== Probable dual specificity protein kinase madd-3 (madd-3), Caenorhabditis elegans ==

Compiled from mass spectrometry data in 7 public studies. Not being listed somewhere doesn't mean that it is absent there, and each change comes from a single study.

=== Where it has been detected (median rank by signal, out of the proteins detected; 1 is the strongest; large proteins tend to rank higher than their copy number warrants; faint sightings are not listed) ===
  L4 larva [no. 2700 of 6000 (1 study)]
  whole body [no. 2600 of 5300 (1 study)]
  whole animal [no. 3100 of 5500 (2 studies, 2800 to 3400)]
  young adult [no. 3300 of 5400 (1 study)]

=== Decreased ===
  insoluble fraction of lysate from non-synchronized hsp-17 deletion Caenorhabditis elegans heated at 37 °C; added Sip1 vs no added chaperone: 2.2× (n=4)

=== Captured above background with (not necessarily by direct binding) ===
  streptavidin pull-downs of biotinylated proteins from whole Caenorhabditis elegans animals; DAF-16::TurboID pull-down in daf-2(e1370) vs control line pull-down: 71× (n=3)
  streptavidin pull-downs from young adult Caenorhabditis elegans with transgenes expressed in body wall muscle; UNC-45-miniTurbo proximity labelling vs UNC-45-FLAG negative control: quantified only in UNC-45 miniTurbo (n=5)